**Pre-mRNA-processing ATP-dependent RNA helicase prp-5 (prp-5), Neurospora crassa [Q7SH33]**

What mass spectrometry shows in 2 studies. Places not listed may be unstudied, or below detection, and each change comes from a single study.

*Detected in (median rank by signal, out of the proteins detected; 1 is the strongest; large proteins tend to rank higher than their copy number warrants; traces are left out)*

  cultured cells  #2200 of 3600 (1 study)
  conidia  #2200 of 3600 (1 study)
  mycelium  #2300 of 3600 (1 study)